NF1 Neurofibromin in Homo sapiens (entries 1 to 246 of 493)

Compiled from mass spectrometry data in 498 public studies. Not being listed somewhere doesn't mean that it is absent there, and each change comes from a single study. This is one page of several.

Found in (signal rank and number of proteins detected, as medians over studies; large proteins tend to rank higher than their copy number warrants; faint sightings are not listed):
- CA1 region of hippocampus; #260 of 5300 (1 study)
- D283 Med cells; #480 of 9600 (1 study)
- MRC-5 cells; #530 of 5900 (1 study)
- MRC-5 cells (Homo sapiens with Simian adenovirus Y25 with Severe acute respiratory syndrome coronavirus 2); #570 of 5900 (1 study)
- K029A cells; #640 of 6600 (1 study)
- prefrontal cortex; #800 of 8500 (1 study)
- JJN-3 cells; #980 of 8400 (1 study)
- mesangial cells; #910 of 6800 (1 study)
- iPSC-derived neuronal cells; #1000 of 7600 (1 study)
- iPSC-derived neural cells; #1100 of 8300 (1 study)
- kidney tubular epithelial cells; #1300 of 9200 (1 study)
- TIG-3 cells; #1100 of 6700 (1 study)
- LS180 cells; #1500 of 11000 (1 study)
- renal proximal tubular epithelial cells (Homo sapiens with BK polyomavirus); #1200 of 7500 (1 study)
- renal proximal tubular epithelial cells; #1300 of 7500 (1 study)
- fibroblasts (Homo sapiens with Murine respirovirus); #1300 of 7300 (1 study)
- myotubes; #1000 of 4800 (1 study)
- NCI-H1568 cells; #1300 of 7200 (1 study)
- HFFF2 cells (Homo sapiens with Human betaherpesvirus 5); #1300 of 6800 (1 study)
- hippocampal graft (Homo sapiens with Mus musculus); #1400 of 7600 (1 study)
- THP-1 macrophages (Homo sapiens with Vaccinia virus); #1300 of 7200 (1 study)
- HFFF2 cells; #1300 of 6700 (1 study)
- fibroblasts (Homo sapiens with human cytomegalovirus); #1300 of 6600 (1 study)
- MEL202 R625G-DEG cells; #1500 of 7900 (1 study)
- HFFF-TERT fibroblasts (Homo sapiens with Human betaherpesvirus 5); #1400 of 7000 (2 studies, 1100 to 1800)
- SNU-C5 cells (Homo sapiens with Escherichia coli); #1700 of 9100 (1 study)
- NCI-H929 cells; #1600 of 8500 (1 study)
- iPSC-derived retinal pigment epithelium; #1600 of 7600 (1 study)
- WM239A cells; #1600 of 7200 (1 study)
- sperm; #1300 of 5000 (3 studies, 930 to 2900)
- SNU-C5 cells; #1700 of 8000 (1 study)
- urothelial cells; #1600 of 7500 (1 study)
- urothelial cells (Homo sapiens with BK polyomavirus); #1700 of 7500 (1 study)
- SW1990 cells; #1700 of 7000 (1 study)
- perirhinal cortex; #1400 of 4900 (1 study)
- KBM-7 cells; #1800 of 7500 (1 study)
- UPMM2 cells; #1100 of 3000 (1 study)
- Panc 10.05 cells; #1500 of 5500 (1 study)
- NALM-6 cells; #1900 of 8100 (1 study)
- 1BR3-hTERT cells; #1800 of 7400 (1 study)
- fibroblasts; #1800 of 7000 (4 studies, 1300 to 4000)
- SK-BR-3 cells; #1600 of 5600 (1 study)
- giant cell tumor of bone cells; #1800 of 7000 (1 study)
- bladder cancer cell lines; #1500 of 4900 (1 study)
- BT-474 cells; #1700 of 6100 (3 studies, 1400 to 3200)
- BT-20 cells; #2000 of 8100 (1 study)
- HUVEC-CS cells; #1700 of 5900 (1 study)
- HT-1080 cells; #2100 of 8500 (2 studies, 2000 to 2200)
- MDA-MB-468 cells; #1900 of 6700 (3 studies, 1100 to 2600)
- LNCaP AI cells; #1900 of 6700 (1 study)
- entorhinal cortex; #1600 of 4800 (1 study)
- BJ fibroblasts; #1200 of 2500 (1 study)
- SNU-423 cells; #2000 of 6600 (1 study)
- HT-29 cells; #2000 of 6800 (5 studies, 1400 to 3100)
- A549-hACE2 cells (Homo sapiens with Severe acute respiratory syndrome coronavirus 2); #2000 of 6700 (1 study)
- cerebral cortex; #1800 of 5500 (4 studies, 1300 to 2700)
- LS1034 cells; #2200 of 7900 (1 study)
- A549-hACE2 cells; #2000 of 6700 (1 study)
- synovial membrane; #2000 of 7000 (1 study)
- iPSC-derived astrocytes (Homo sapiens with JC polyomavirus); #2200 of 7600 (1 study)
- T-ALL cells; #2200 of 7500 (1 study)
- osteoblasts; #2100 of 7100 (1 study)
- SCaBER cells; #1900 of 5400 (1 study)
- LGG275 astrocytoma cells; #1900 of 5300 (1 study)
- bone marrow mesenchymal stem cells; #2200 of 7100 (1 study)
- olfactory neuroepithelial cells; #1400 of 2900 (1 study)
- HCCLM3 cells; #2000 of 5800 (1 study)
- fibroblasts (Homo sapiens with Human betaherpesvirus 5); #2100 of 6900 (1 study)
- hippocampus; #1800 of 4700 (2 studies, 1300 to 2200)
- HFFF-TERT fibroblasts (Homo sapiens with human cytomegalovirus); #2000 of 5800 (1 study)
- Caco-2 cells (Homo sapiens with Severe acute respiratory syndrome coronavirus 2); #2100 of 6300 (2 studies, 1500 to 2700)
- 293T cells; #2300 of 7600 (1 study)
- HLE-B3 cells; #1800 of 4600 (1 study)
- 293T cells (Homo sapiens with Severe acute respiratory syndrome coronavirus 2); #2400 of 7600 (1 study)
- KYSE-270 cells; #2500 of 8300 (1 study)
- HFFF-TERT fibroblasts (Homo sapiens with Vaccinia virus); #2300 of 6900 (2 studies, 2200 to 2400)
- KCNR cells; #2500 of 8700 (1 study)
- Hep3B2.1-7 cells; #2200 of 6600 (1 study)
- THP-1 macrophages; #2000 of 5200 (4 studies, 590 to 3700)
- SU.86.86 cells; #2400 of 7900 (1 study)
- HFFF-TERT fibroblasts; #2300 of 6900 (2 studies)
- U2OS cells; #2200 of 6500 (12 studies, middle half 1800 to 3100)
- PSN1 cells; #2600 of 8900 (1 study)
- NCI-H292 cells; #2200 of 6000 (1 study)
- glioblastoma cells; #2400 of 7200 (3 studies, 2300 to 3300)
- Huh7 cells; #2600 of 8700 (4 studies, 2500 to 4000)
- A-498 cells; #2400 of 7400 (1 study)
- VCaP cells; #2200 of 6300 (2 studies, 860 to 3600)
- HMC3 cells; #2500 of 8200 (1 study)
- brain; #2100 of 5700 (2 studies, 1500 to 2700)
- ARPE-19 cells; #2300 of 6600 (2 studies, 1600 to 3000)
- NB1 cells; #2600 of 8300 (2 studies, 2000 to 3200)
- SaOS-2 cells; #2400 of 7000 (1 study)
- induced neurons; #2500 of 7600 (3 studies, 1500 to 3100)
- GSC456 glioblastoma stem cells; #2400 of 7000 (1 study)
- embryonic stem cells; #2700 of 9000 (3 studies, 2000 to 3400)
- substantia nigra; #2000 of 5000 (2 studies, 2000 to 2100)
- UPMM3 cells; #1600 of 3200 (1 study)
- OCI-Ly1 cells; #2600 of 7900 (1 study)
- LS174T cells; #2200 of 6000 (1 study)
- MAST109 cells; #2700 of 8700 (1 study)
- A549 cells (Homo sapiens with Human adenovirus C serotype 5); #2200 of 5600 (1 study)
- Mast97 cells; #2700 of 8700 (1 study)
- temporal cortex; #2000 of 4800 (2 studies, 1900 to 2200)
- 1321N1 cells; #3100 of 11000 (1 study)
- Huh7 cells (Homo sapiens with Severe acute respiratory syndrome coronavirus 2); #2600 of 7600 (1 study)
- skeletal muscle fibers; #1500 of 2400 (1 study)
- HaCaT cells; #2700 of 8400 (3 studies, 2300 to 3300)
- N/TERT-1 keratinocytes; #2500 of 6900 (1 study)
- hTERT RPE-1 cells; #2500 of 7100 (3 studies, 1300 to 4100)
- TT cells; #2700 of 8100 (1 study)
- low-grade serous ovarian cancer cells; #1700 of 3400 (1 study)
- A549 cells (Homo sapiens with Influenza B virus); #2200 of 5300 (1 study)
- hepatic stellate cells; #2400 of 6400 (1 study)
- SUM159PT cells; #2400 of 6000 (4 studies, 760 to 3800)
- cultured breast cell line; #2500 of 6900 (1 study)
- HaCaT cells (Homo sapiens with Human alphaherpesvirus 1); #2300 of 5800 (1 study)
- RPE1 cells; #2100 of 4600 (3 studies, 1800 to 2500)
- heart left ventricle; #2200 of 5300 (2 studies, 1200 to 3300)
- SK-MEL-28 cells; #3200 of 11000 (1 study)
- mesenchymal stem cells; #2600 of 6900 (2 studies, 2400 to 2800)
- COR-L24 cells; #2900 of 8500 (1 study)
- cancer-associated fibroblasts; #2500 of 6700 (2 studies, 2000 to 3100)
- peripheral blood leukocytes; #2000 of 4100 (1 study)
- Ewing sarcoma cells; #2700 of 7300 (1 study)
- HPAC cells; #2500 of 6100 (1 study)
- osteosarcoma cells; #2700 of 7100 (1 study)
- MNT-1 cells; #2400 of 5800 (2 studies, 1600 to 3200)
- A549 cells (Homo sapiens with Simian adenovirus Y25 with Severe acute respiratory syndrome coronavirus 2); #2500 of 6400 (1 study)
- lentoid bodies; #3000 of 8700 (1 study)
- intestinal epithelial cell monolayers; #2400 of 5500 (1 study)
- T2 cells; #2200 of 4700 (1 study)
- T24 cells; #2800 of 7700 (2 studies, 1900 to 3700)
- Ishikawa cells; #2700 of 6800 (1 study)
- GAMG cells; #2700 of 7000 (2 studies)
- EA.hy926 cells; #2900 of 7900 (2 studies, 410 to 5300)
- cultured adipocytes; #2500 of 6000 (1 study)
- Ewing sarcoma xenograft tumors (Homo sapiens with Mus musculus); #2500 of 5600 (1 study)
- MIA PaCa-2 cells; #2700 of 6800 (5 studies, 1400 to 4900)
- BT-549 cells; #2800 of 7200 (2 studies, 2000 to 3600)
- lung; #3100 of 8800 (3 studies, 2500 to 4200)
- iPSC-derived midbrain progenitor cells; #2700 of 6700 (1 study)
- HFF-1 cells; #2800 of 7200 (2 studies, 2500 to 3100)
- testis; #2500 of 5700 (1 study)
- valve interstitial cells; #2900 of 7600 (1 study)
- Huh7 cells (Homo sapiens with MERS coronavirus); #2800 of 6900 (1 study)
- iPSC-derived cortical neurons; #2500 of 5500 (2 studies, 760 to 4200)
- K562 cells; #2800 of 6900 (14 studies, middle half 2600 to 3900)
- aortic endothelial cells; #2700 of 6100 (2 studies, 560 to 4800)
- HFE145 cells; #1700 of 2400 (1 study)
- retinal pigment epithelium; #2900 of 7100 (1 study)
- KGN cells; #2200 of 4100 (1 study)
- cervical squamous cell carcinoma cells; #2700 of 6300 (1 study)
- MCF7 and T47D cells; #3000 of 7400 (1 study)
- MDA-MB-231-LM2 cells; #2600 of 5600 (1 study)
- pancreatic cancer cells; #2800 of 6300 (3 studies, 2300 to 3700)
- HEK293T cells; #3000 of 7100 (21 studies, middle half 2300 to 3700)
- hCMEC/D3 cells; #2600 of 5500 (2 studies, 320 to 4900)
- foreskin fibroblasts; #3000 of 7200 (1 study)
- placenta barrier model; #3000 of 7000 (1 study)
- temporal lobe; #2200 of 3800 (1 study)
- A549 cells (Homo sapiens with Influenza A virus); #3300 of 8600 (3 studies, 1800 to 3900)
- UPMD2 cells; #2000 of 3200 (1 study)
- SKOV3-IP1 cells; #2900 of 6300 (1 study)
- Calu-3 cells (Homo sapiens with Severe acute respiratory syndrome coronavirus 2); #3100 of 7400 (3 studies, 2300 to 4800)
- NIH:OVCAR-3 cells; #2500 of 4900 (1 study)
- UM-UC-3 cells; #2300 of 4100 (2 studies, 1400 to 3300)
- craniopharyngioma; #2200 of 3600 (1 study)
- cultured cancer cells; #3300 of 8300 (1 study)
- A375 cells; #2900 of 6200 (7 studies, 1700 to 3600)
- neural stem cells; #3300 of 8400 (2 studies, 2200 to 4500)
- Ramos cells; #3000 of 6700 (2 studies, 2900 to 3100)
- A549 cells; #3100 of 7300 (18 studies, middle half 2900 to 3900)
- iPSC-derived dopaminergic neurons; #3400 of 8800 (1 study)
- induced pluripotent stem cells; #3200 of 7800 (12 studies, middle half 2800 to 4100)
- LNCaP cells; #2900 of 6100 (4 studies, 1200 to 4300)
- frontal cortex; #2200 of 3700 (3 studies, 1300 to 3800)
- LX-2 cells; #3100 of 7300 (2 studies, 3000 to 3300)
- embryoid bodies; #3100 of 7200 (1 study)
- H1299 cells; #3200 of 7500 (2 studies, 3000 to 3400)
- bone marrow stromal stem cells; #2200 of 3700 (1 study)
- LPS141 cells; #3000 of 6600 (1 study)
- Caco-2 cells; #2900 of 6000 (4 studies, 2600 to 4200)
- sensorimotor cortex; #2100 of 3200 (1 study)
- melanoma; #3200 of 7400 (2 studies, 2100 to 4300)
- breast tumor; #3100 of 6700 (1 study)
- brainstem; #2400 of 4000 (1 study)
- U937 cells; #3100 of 6800 (2 studies, 2100 to 4100)
- olfactory bulb; #2200 of 3300 (1 study)
- iPSC-derived macrophages; #3600 of 9100 (1 study)
- Flp-In T-REx 293 cells; #3400 of 8300 (1 study)
- T47D cells; #2900 of 5900 (3 studies, 990 to 3100)
- medulloblastoma tumor; #3500 of 8300 (1 study)
- HFF-1 cells (Homo sapiens with Human betaherpesvirus 5); #2700 of 5100 (1 study)
- cerebellum; #2300 of 3700 (4 studies, 1700 to 2500)
- middle temporal gyrus; #2200 of 3200 (1 study)
- PNT1A cells; #2800 of 5300 (1 study)
- HAP1 cells; #3200 of 7100 (10 studies, middle half 2200 to 3600)
- midbrain organoids; #3100 of 6300 (1 study)
- iPSC-derived astrocytes; #3000 of 6100 (2 studies, 2700 to 3300)
- Huh7 cells (Homo sapiens with SARS coronavirus); #3100 of 6500 (1 study)
- SK-OV-3 cells; #2700 of 4800 (1 study)
- organotypic epidermis; #3200 of 6700 (1 study)
- HCT116 cells; #3900 of 9900 (2 studies, 3300 to 4400)
- pleura; #2900 of 5500 (1 study)
- BJ-5ta cells; #3100 of 6400 (1 study)
- coronary artery smooth muscle cells; #2500 of 4000 (1 study)
- premotor cortex; #2400 of 3700 (1 study)
- HEK293 Flp-In cells; #3600 of 8400 (1 study)
- medulloblastoma; #3500 of 7700 (2 studies, 3400 to 3500)
- bone marrow plasma cells; #3000 of 5900 (1 study)
- DKFZ-BT66 cells; #3000 of 5700 (1 study)
- HEK293 cells; #3400 of 7100 (30 studies, middle half 2800 to 3900)
- germinal vesicle oocytes; #3100 of 6000 (1 study)
- GP2d cells; #3100 of 6200 (1 study)
- cortical organoids; #2800 of 4900 (3 studies, 1900 to 3000)
- trophectoderm-like cells; #3700 of 8600 (1 study)
- CHME3 cells; #2500 of 3800 (1 study)
- thyroid gland; #2500 of 4000 (1 study)
- HEK293T cells (Homo sapiens with Severe acute respiratory syndrome coronavirus 2); #3000 of 5200 (1 study)
- parietal cortex; #2500 of 3700 (1 study)
- SCC13 cells; #2700 of 4400 (1 study)
- H441 cells; #3600 of 7700 (2 studies, 3300 to 3900)
- HepG2 cells; #3700 of 8200 (3 studies, 3200 to 5600)
- 22Rv1 cells; #3200 of 6000 (5 studies, 2500 to 3700)
- dermal fibroblasts; #3600 of 7500 (2 studies, 3100 to 4000)
- Merkel cell carcinoma xenograft tumor (Homo sapiens with Mus musculus); #4300 of 11000 (1 study)
- neural progenitor cells; #3600 of 7500 (2 studies, 3000 to 4200)
- PC-3 cells; #3400 of 6600 (6 studies, 1600 to 4200)
- SH-SY5Y cells; #3800 of 8400 (9 studies, middle half 3700 to 4300)
- liver sinusoidal endothelial cells; #3400 of 6800 (1 study)
- THP-1 cells; #3000 of 5300 (2 studies, 2000 to 4000)
- 2-cell embryo; #3300 of 6100 (1 study)
- bronchial epithelial cells; #3100 of 5500 (1 study)
- pancreatic tumor; #3800 of 8200 (2 studies, 2800 to 4800)
- cancer cell lines; #3500 of 6900 (2 studies, 2300 to 4700)
- bronchial epithelial cells (Homo sapiens with Severe acute respiratory syndrome coronavirus 2); #3100 of 5400 (1 study)
- pancreatic stroma; #3100 of 5300 (1 study)
- HCT-15 cells; #3100 of 5400 (1 study)
- OE33 cells; #2900 of 4600 (2 studies, 2500 to 3300)
- colorectal cancer organoids; #3400 of 6300 (2 studies, 2500 to 4200)
- HEK293A cells; #2800 of 4400 (1 study)
- pancreatic neuroendocrine neoplasm; #3600 of 7000 (1 study)
- DLD-1 cells; #3800 of 7800 (4 studies, 1600 to 4800)
- enteroids; #3400 of 6300 (1 study)
- liver; #3100 of 5300 (3 studies, 660 to 4200)